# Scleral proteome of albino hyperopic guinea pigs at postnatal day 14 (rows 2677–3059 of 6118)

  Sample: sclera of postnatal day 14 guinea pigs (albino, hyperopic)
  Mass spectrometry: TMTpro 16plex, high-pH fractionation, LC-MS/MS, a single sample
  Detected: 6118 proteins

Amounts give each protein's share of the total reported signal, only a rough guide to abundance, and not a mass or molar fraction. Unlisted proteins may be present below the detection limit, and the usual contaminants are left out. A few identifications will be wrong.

| gene | protein | amount (ppm) |
| --- | --- | --- |
| ENTPD2 | Uncharacterized protein | 80 |
| EMC3 | ER membrane protein complex subunit 3 | 80 |
| SLC9A9 | Sodium/hydrogen exchanger | 80 |
| C1QB | Adiponectin A | 80 |
| FIS1 | Mitochondrial fission 1 protein | 80 |
| RAB9A | Uncharacterized protein | 80 |
| Atp5mg | ATP synthase subunit | 80 |
| MCFD2 | Uncharacterized protein | 80 |
| FGL2 | Fibrinogen C-terminal domain-containing protein | 80 |
| C1QTNF5 | C1q domain-containing protein | 80 |
| MICAL1 | Uncharacterized protein | 80 |
| NLRX1 | NACHT domain-containing protein | 80 |
| SLC25A22 | Uncharacterized protein | 80 |
| EIF2B3 | NTP_transferase domain-containing protein | 80 |
| LOC100714780 | Ig-like domain-containing protein | 80 |
| XAB2 | Uncharacterized protein | 79 |
| ELP1 | Elongator complex protein 1 | 79 |
| PPIE | Peptidyl-prolyl cis-trans isomerase E | 79 |
| MOGS | Mannosyl-oligosaccharide glucosidase | 79 |
| HMOX1 | Uncharacterized protein | 79 |
| CTSA | Carboxypeptidase | 79 |
| EMILIN3 | EMI domain-containing protein | 79 |
| ADIB | Adiponectin B | 79 |
| XXYLT1 | Uncharacterized protein | 79 |
| RUFY1 | Uncharacterized protein | 79 |
| EMC4 | ER membrane protein complex subunit 4 | 79 |
| GATAD2B | GATA-type domain-containing protein | 79 |
| LSM6 | Sm domain-containing protein | 79 |
| AKT1 | Non-specific serine/threonine protein kinase | 79 |
| CLASP1 | Cytoplasmic linker associated protein 1 | 79 |
| FZD1 | Uncharacterized protein | 79 |
| LOC100721198 | Cell cycle control protein | 79 |
| PDCD10 | Uncharacterized protein | 79 |
| AASDHPPT | ACPS domain-containing protein | 79 |
| MYO9B | Uncharacterized protein | 78 |
| ECHDC3 | Uncharacterized protein | 78 |
| SETD3 | SET domain-containing protein | 78 |
| NCBP2 | Nuclear cap-binding protein subunit 2 | 78 |
| LOC100715229 | N-acetyltransferase domain-containing protein | 78 |
| LOC100717473 | Carboxylic ester hydrolase | 78 |
| EXOC6B | Exocyst complex component | 78 |
| OPLAH | Uncharacterized protein | 78 |
| ERI3 | Exonuclease domain-containing protein | 78 |
| EDC4 | WD_REPEATS_REGION domain-containing protein | 78 |
| Abraxas2 | MPN domain-containing protein | 78 |
| ZW10 | Uncharacterized protein | 78 |
| BUD31 | Uncharacterized protein | 78 |
| HTT | Uncharacterized protein | 78 |
| BAG2 | BAG domain-containing protein | 78 |
| KIF3B | Kinesin-like protein | 78 |
| F9 | Coagulation factor IX | 78 |
| METAP1 | Methionine aminopeptidase | 77 |
| GALE | NAD(P)-bd_dom domain-containing protein | 77 |
| PCID2 | PCI domain-containing protein | 77 |
| RAB5C | Uncharacterized protein | 77 |
| MAP2K4 | Protein kinase domain-containing protein | 77 |
| RIC8A | Uncharacterized protein | 77 |
| PIP4K2C | PIPK domain-containing protein | 77 |
| RBM26 | RNA binding motif protein 26 | 77 |
| ISYNA1 | Inos-1-P_synth domain-containing protein | 77 |
| SFRP2 | Uncharacterized protein | 77 |
| ADGRE5 | Uncharacterized protein | 77 |
| STRN3 | WD_REPEATS_REGION domain-containing protein | 76 |
| IGSF8 | Uncharacterized protein | 76 |
| RWDD1 | RWD domain-containing protein | 76 |
| UFM1 | Ubiquitin-fold modifier 1 | 76 |
| SSPN | Uncharacterized protein | 76 |
| TOLLIP | CUE domain-containing protein | 76 |
| IFI35 | Uncharacterized protein | 76 |
| STX1B | t-SNARE coiled-coil homology domain-containing protein | 76 |
| MRPS7 | Ribosomal_S7 domain-containing protein | 76 |
| COMMD9 | COMM domain-containing protein | 76 |
| Atp1a3 | Sodium/potassium-transporting ATPase subunit alpha | 76 |
| LRRC40 | Uncharacterized protein | 76 |
| COMMD5 | COMM domain-containing protein | 76 |
| AP1S2 | AP complex subunit sigma | 76 |
| EBNA1BP2 | Uncharacterized protein | 76 |
| A0A286XKE7 | Ig-like domain-containing protein | 76 |
| SBF1 | Uncharacterized protein | 76 |
| CD2BP2 | GYF domain-containing protein | 76 |
| CKMT2 | Uncharacterized protein | 76 |
| ACSL3 | AMP-binding domain-containing protein | 76 |
| LARP7 | Uncharacterized protein | 76 |
| CIAO1 | Probable cytosolic iron-sulfur protein assembly protein CIAO1 | 76 |
| BCAS2 | Uncharacterized protein | 76 |
| GAK | Uncharacterized protein | 76 |
| FMO1 | Dimethylaniline monooxygenase | 75 |
| RNASEL | Ribonuclease L | 75 |
| TH | BH4_AAA_HYDROXYL_2 domain-containing protein | 75 |
| ZPR1 | Uncharacterized protein | 75 |
| MSRB3 | Peptide-methionine (R)-S-oxide reductase | 75 |
| PPIG | PPIase cyclophilin-type domain-containing protein | 75 |
| WDR11 | Uncharacterized protein | 75 |
| KDM1A | Lysine-specific histone demethylase | 75 |
| GNG11 | Guanine nucleotide-binding protein subunit gamma | 75 |
| COX7A2 | Uncharacterized protein | 75 |
| PLCB3 | 1-phosphatidylinositol 4,5-bisphosphate phosphodiesterase | 75 |
| DRG2 | OBG-type G domain-containing protein | 75 |
| RAB22A | Uncharacterized protein | 75 |
| TERF2 | HTH myb-type domain-containing protein | 75 |
| THBD | Uncharacterized protein | 75 |
| ABCF3 | Uncharacterized protein | 75 |
| AOC1 | Amine oxidase | 75 |
| PSMD7 | MPN domain-containing protein | 75 |
| CFP | Properdin | 75 |
| NDUFA6 | NADH dehydrogenase [ubiquinone] 1 alpha subcomplex subunit 6 | 75 |
| Sp100 | Uncharacterized protein | 74 |
| LOC100730982 | MX dynamin like GTPase 1 | 74 |
| MAP4K5 | Mitogen-activated protein kinase kinase kinase kinase | 74 |
| ARHGAP35 | Uncharacterized protein | 74 |
| RSF1 | PHD-type domain-containing protein | 74 |
| TBXAS1 | Uncharacterized protein | 74 |
| Dcaf4 | WD_REPEATS_REGION domain-containing protein | 74 |
| AFM | Uncharacterized protein | 74 |
| VPS18 | Pep3_Vps18 domain-containing protein | 74 |
| FAM111A | Uncharacterized protein | 74 |
| OGFOD3 | Fe2OG dioxygenase domain-containing protein | 74 |
| PDLIM1 | Uncharacterized protein | 74 |
| POLDIP3 | RRM domain-containing protein | 74 |
| XRN2 | 5'-3' exoribonuclease | 74 |
| EIF6 | Eukaryotic translation initiation factor 6 | 74 |
| RPA2 | RPA_C domain-containing protein | 74 |
| PIGN | Phosphatidylinositol glycan anchor biosynthesis class N | 74 |
| NF2 | FERM domain-containing protein | 74 |
| RARRES2 | Uncharacterized protein | 74 |
| DFFA | CIDE-N domain-containing protein | 74 |
| A0A286XDX4 | Ig-like domain-containing protein | 74 |
| TOM1 | Uncharacterized protein | 74 |
| NDUFA2 | NADH dehydrogenase [ubiquinone] 1 alpha subcomplex subunit 2 | 73 |
| NUP58 | Nucleoporin 58 | 73 |
| ANGPTL1 | Fibrinogen C-terminal domain-containing protein | 73 |
| Map7d3 | Uncharacterized protein | 73 |
| KIF3A | Kinesin-like protein | 73 |
| COPS8 | PCI domain-containing protein | 73 |
| MGP | Matrix Gla protein | 73 |
| PMPCB | Uncharacterized protein | 73 |
| MSH6 | DNA mismatch repair protein | 73 |
| CSNK2A2 | Protein kinase domain-containing protein | 73 |
| PCP4 | Uncharacterized protein | 73 |
| CYB5A | Cytochrome b5 heme-binding domain-containing protein | 73 |
| Cma1 | Peptidase S1 domain-containing protein | 73 |
| Jpt1 | Uncharacterized protein | 73 |
| HINT2 | HIT domain-containing protein | 73 |
| BCL2L13 | Uncharacterized protein | 73 |
| EFL1 | Tr-type G domain-containing protein | 73 |
| MAPRE3 | Uncharacterized protein | 73 |
| LIPE | Uncharacterized protein | 73 |
| DYNLT3 | Uncharacterized protein | 73 |
| CUNH17orf49 | BPTF-associated chromatin complex component 1 | 73 |
| ACCS | Aminotran_1_2 domain-containing protein | 72 |
| SLC9A3R2 | Na(+)/H(+) exchange regulatory cofactor NHE-RF | 72 |
| GCA | Uncharacterized protein | 72 |
| SRSF11 | Serine and arginine rich splicing factor 11 | 72 |
| COG7 | Uncharacterized protein | 72 |
| SMARCB1 | SWI/SNF-related matrix-associated actin-dependent regulator of chromatin subfamily B member 1 | 72 |
| DHRS1 | Uncharacterized protein | 72 |
| ELOA | Uncharacterized protein | 72 |
| QKI | QKI, KH domain containing RNA binding | 72 |
| Rab13 | Uncharacterized protein | 72 |
| CLPTM1 | Uncharacterized protein | 72 |
| VPS4B | Uncharacterized protein | 72 |
| IRGQ | IRG-type G domain-containing protein | 72 |
| DCHS1 | Uncharacterized protein | 72 |
| BAIAP2 | Uncharacterized protein | 72 |
| PPM1B | PPM-type phosphatase domain-containing protein | 72 |
| AGPAT5 | PlsC domain-containing protein | 72 |
| SIL1 | Fes1 domain-containing protein | 72 |
| TMEM245 | Transmembrane protein 245 | 72 |
| COX7A1 | Uncharacterized protein | 72 |
| ATP5IF1 | Uncharacterized protein | 71 |
| Ehbp1l1 | Uncharacterized protein | 71 |
| MAD2L1 | HORMA domain-containing protein | 71 |
| MBD3 | MBD domain-containing protein | 71 |
| FUT11 | Alpha-(1,3)-fucosyltransferase | 71 |
| IGF1R | Tyrosine-protein kinase receptor | 71 |
| IGFBP3 | Uncharacterized protein | 71 |
| ANK1 | Uncharacterized protein | 71 |
| GLS | Glutaminase | 71 |
| IFIH1 | Uncharacterized protein | 71 |
| OCRL | Rho-GAP domain-containing protein | 71 |
| FDPS | Uncharacterized protein | 71 |
| IBA57 | Uncharacterized protein | 71 |
| TBC1D17 | Rab-GAP TBC domain-containing protein | 71 |
| MPZL1 | Ig-like domain-containing protein | 70 |
| H0W3W3 | Lipocln_cytosolic_FA-bd_dom domain-containing protein | 70 |
| CHPF | Hexosyltransferase | 70 |
| TMEM87A | Uncharacterized protein | 70 |
| TMED1 | GOLD domain-containing protein | 70 |
| ADO | Uncharacterized protein | 70 |
| DBR1 | DBR1 domain-containing protein | 70 |
| SEC23B | Protein transport protein SEC23 | 70 |
| GNPDA2 | Glucosamine-6-phosphate isomerase | 70 |
| RAB3D | Uncharacterized protein | 70 |
| BROX | BRO1 domain-containing protein | 70 |
| GMPPA | NTP_transferase domain-containing protein | 70 |
| NADH2 | NADH-ubiquinone oxidoreductase chain 2 | 69 |
| EXT2 | Uncharacterized protein | 69 |
| UMPS | OMPdecase domain-containing protein | 69 |
| GAA | P-type domain-containing protein | 69 |
| KPNA1 | Importin subunit alpha | 69 |
| LOC100717510 | Histone H2B | 69 |
| DPM1 | Dolichol-phosphate mannosyltransferase subunit 1 | 69 |
| ANP32B | LRRcap domain-containing protein | 69 |
| SPRYD4 | B30.2/SPRY domain-containing protein | 69 |
| ABCB6 | Uncharacterized protein | 69 |
| PGP | Uncharacterized protein | 69 |
| Sestd1 | CRAL-TRIO domain-containing protein | 69 |
| GABPA | Uncharacterized protein | 69 |
| PRXL2A | Uncharacterized protein | 69 |
| OSBPL2 | Oxysterol-binding protein | 69 |
| CSNK1D | Protein kinase domain-containing protein | 69 |
| POGZ | Uncharacterized protein | 69 |
| SEC61B | Protein transport protein Sec61 subunit beta | 69 |
| ASPA | Uncharacterized protein | 69 |
| C19orf53 | Uncharacterized protein | 68 |
| MYH14 | Uncharacterized protein | 68 |
| GHITM | Uncharacterized protein | 68 |
| NDUFA13 | Uncharacterized protein | 68 |
| HMGCL | Pyruvate carboxyltransferase domain-containing protein | 68 |
| WIPI2 | Uncharacterized protein | 68 |
| PARP12 | Uncharacterized protein | 68 |
| Cryga | GammaA-crystallin | 68 |
| RRS1 | Ribosome biogenesis regulatory protein | 68 |
| Acaa1 | Acetyl-CoA acyltransferase 1 | 68 |
| MAP3K20 | Protein kinase domain-containing protein | 68 |
| HNRNPA0 | Uncharacterized protein | 68 |
| PDS5A | Uncharacterized protein | 68 |
| UBE3C | HECT domain-containing protein | 68 |
| CCDC91 | Uncharacterized protein | 68 |
| VAMP7 | Uncharacterized protein | 68 |
| CDC42EP4 | CRIB domain-containing protein | 68 |
| YIPF3 | Uncharacterized protein | 68 |
| GLCE | C5-epim_C domain-containing protein | 68 |
| H0W6R6 | Ig-like domain-containing protein | 67 |
| CTBP2 | Uncharacterized protein | 67 |
| MGAT1 | Uncharacterized protein | 67 |
| H0VF19 | Death-associated protein 1 | 67 |
| SFRP4 | Uncharacterized protein | 67 |
| CPN1 | Uncharacterized protein | 67 |
| CELF2 | Uncharacterized protein | 67 |
| MCM6 | DNA helicase | 67 |
| CA5B | Alpha-carbonic anhydrase domain-containing protein | 67 |
| AK4 | Adenylate kinase 4, mitochondrial | 67 |
| WDYHV1 | Nt_Gln_amidase domain-containing protein | 67 |
| NFIA | Nuclear factor 1 | 67 |
| GPC1 | Uncharacterized protein | 67 |
| Stat5b | Signal transducer and activator of transcription | 67 |
| Sumo1 | Small ubiquitin-related modifier | 67 |
| C11orf58 | SMAP domain-containing protein | 66 |
| UBR1 | E3 ubiquitin-protein ligase | 66 |
| RP2 | Protein XRP2 | 66 |
| Commd7 | COMM domain-containing protein | 66 |
| Sigmar1 | Uncharacterized protein | 66 |
| IDI1 | Nudix hydrolase domain-containing protein | 66 |
| MCMBP | Uncharacterized protein | 66 |
| SCAI | Uncharacterized protein | 66 |
| SMCHD1 | SMC hinge domain-containing protein | 66 |
| ZC3H7B | Uncharacterized protein | 66 |
| SEPHS1 | Uncharacterized protein | 66 |
| PDE5A | Phosphodiesterase | 66 |
| Ptgds | Lipocln_cytosolic_FA-bd_dom domain-containing protein | 66 |
| S100A16 | Protein S100 | 66 |
| RING1 | RING-type domain-containing protein | 66 |
| ATAD3A | AAA domain-containing protein | 66 |
| LOXL2 | Uncharacterized protein | 66 |
| PDPK1 | Protein kinase domain-containing protein | 66 |
| SPIN1 | Spindlin 1 | 66 |
| CAPS | Uncharacterized protein | 66 |
| GRHPR | Uncharacterized protein | 66 |
| NUDT3 | Nudix hydrolase domain-containing protein | 66 |
| PCYT1A | CTP_transf_like domain-containing protein | 66 |
| ABL1 | Tyrosine-protein kinase | 66 |
| TSPAN6 | Tetraspanin | 66 |
| AKR1E2 | Aldo_ket_red domain-containing protein | 66 |
| SDF2L1 | Uncharacterized protein | 66 |
| IQSEC1 | SEC7 domain-containing protein | 65 |
| MCCC1 | Uncharacterized protein | 65 |
| DDX39A | Uncharacterized protein | 65 |
| HYPK | Uncharacterized protein | 65 |
| CDK2 | Protein kinase domain-containing protein | 65 |
| APOA2 | Uncharacterized protein | 65 |
| HIF1AN | JmjC domain-containing protein | 65 |
| MFN2 | Dynamin-type G domain-containing protein | 65 |
| LSAMP | Limbic system associated membrane protein | 65 |
| UBE4B | U-box domain-containing protein | 65 |
| WDR81 | Uncharacterized protein | 65 |
| UROD | Uroporphyrinogen decarboxylase | 65 |
| MMAB | Corrinoid adenosyltransferase | 65 |
| SLC27A3 | Uncharacterized protein | 65 |
| GRB10 | Uncharacterized protein | 65 |
| PPP4C | Serine/threonine-protein phosphatase | 65 |
| NDUFA5 | Uncharacterized protein | 65 |
| DYSF | Uncharacterized protein | 65 |
| HDAC6 | UBP-type domain-containing protein | 65 |
| ASAP1 | Uncharacterized protein | 65 |
| LOC101788648 | TATA-box binding protein associated factor 15 | 65 |
| ABCC4 | Uncharacterized protein | 65 |
| PIK3R1 | Uncharacterized protein | 65 |
| PPFIBP2 | Uncharacterized protein | 65 |
| ATP6V1G1 | V-type proton ATPase subunit G | 64 |
| Fth1 | Ferritin | 64 |
| SMYD1 | Uncharacterized protein | 64 |
| ADNP | Uncharacterized protein | 64 |
| TDRD7 | Uncharacterized protein | 64 |
| RUFY3 | RUN domain-containing protein | 64 |
| VPS37C | VPS37 C-terminal domain-containing protein | 64 |
| DPP7 | Uncharacterized protein | 64 |
| NDRG2 | Uncharacterized protein | 64 |
| COG5 | Uncharacterized protein | 64 |
| H6PD | Uncharacterized protein | 64 |
| COPZ1 | Clat_adaptor_s domain-containing protein | 64 |
| ENTPD3 | Uncharacterized protein | 64 |
| CD151 | Tetraspanin | 64 |
| NGFR | Uncharacterized protein | 64 |
| EMC8 | MPN domain-containing protein | 64 |
| RERG | Uncharacterized protein | 64 |
| LOC100726238 | Peptidase S1 domain-containing protein | 64 |
| RINT1 | Uncharacterized protein | 64 |
| FGD4 | Uncharacterized protein | 64 |
| TTC1 | TPR_REGION domain-containing protein | 64 |
| RAB38 | Uncharacterized protein | 64 |
| OSBPL5 | Oxysterol-binding protein | 64 |
| LIG3 | DNA ligase | 64 |
| Lbr | Tudor domain-containing protein | 64 |
| SCAF4 | Uncharacterized protein | 64 |
| TGFB2 | Transforming growth factor beta | 64 |
| PEAK1 | Protein kinase domain-containing protein | 64 |
| ITPA | Inosine triphosphate pyrophosphatase | 64 |
| GNG2 | Guanine nucleotide-binding protein subunit gamma | 64 |
| RTF1 | Plus3 domain-containing protein | 64 |
| Atp5mf | ATP synthase F(0) complex subunit f, mitochondrial | 64 |
| RFTN2 | Uncharacterized protein | 64 |
| Ndufa11 | Uncharacterized protein | 64 |
| TNNC1 | Uncharacterized protein | 63 |
| RFLNB | Refilin B | 63 |
| GALNS | Sulfatase domain-containing protein | 63 |
| PLEKHA6 | PH domain-containing protein | 63 |
| Ier3ip1 | Uncharacterized protein | 63 |
| SDF2 | Uncharacterized protein | 63 |
| DYNLL2 | Dynein light chain | 63 |
| PKN2 | Uncharacterized protein | 63 |
| ARSA | Sulfatase domain-containing protein | 63 |
| PPP1R18 | Uncharacterized protein | 63 |
| BTF3L4 | Transcription factor BTF3 | 63 |
| FAH | Fumarylacetoacetase | 63 |
| PLEKHO2 | PH domain-containing protein | 63 |
| FLT1 | Uncharacterized protein | 63 |
| VASN | Uncharacterized protein | 63 |
| FNBP1L | Formin binding protein 1 like | 63 |
| ASCC3 | Activating signal cointegrator 1 complex subunit 3 | 63 |
| ITPR2 | Uncharacterized protein | 62 |
| COMMD4 | COMM domain-containing protein | 62 |
| DR1 | CBFD_NFYB_HMF domain-containing protein | 62 |
| GTPBP1 | Tr-type G domain-containing protein | 62 |
| GM2A | ML domain-containing protein | 62 |
| TSPAN14 | Tetraspanin | 62 |
| GLRX5 | Glutaredoxin domain-containing protein | 62 |
| ATRX | Uncharacterized protein | 62 |
| GLT8D2 | Uncharacterized protein | 62 |
| SSSCA1 | Zinc ribbon domain containing 2 | 62 |
| ACACA | Uncharacterized protein | 62 |
| PARD3 | Uncharacterized protein | 62 |
| WIPI1 | Uncharacterized protein | 62 |
| TRAF2 | TNF receptor-associated factor | 62 |
| Vps33a | Uncharacterized protein | 62 |
| Cmtm3 | MARVEL domain-containing protein | 62 |
| AAMDC | Uncharacterized protein | 62 |
| BPGM | Phosphoglycerate mutase | 62 |
| OAS3 | 2'-5'-oligoadenylate synthetase 3 | 62 |
| Qrich1 | DUF3504 domain-containing protein | 62 |
| ROR2 | Uncharacterized protein | 62 |
| FAM160B1 | Family with sequence similarity 160 member B1 | 62 |
| RDH11 | Uncharacterized protein | 61 |
| MARCKSL1 | MARCKS like 1 | 61 |
| STARD10 | START domain-containing protein | 61 |
| LIN7A | Protein lin-7 homolog | 61 |
| CASKIN2 | Uncharacterized protein | 61 |
| ATP6AP1 | Uncharacterized protein | 61 |
| H0V4N6 | protein-tyrosine-phosphatase | 61 |
| CMTR1 | Uncharacterized protein | 61 |
| LRBA | Uncharacterized protein | 61 |
| MAN2B2 | Alpha-mannosidase | 61 |
| CUTA | Uncharacterized protein | 61 |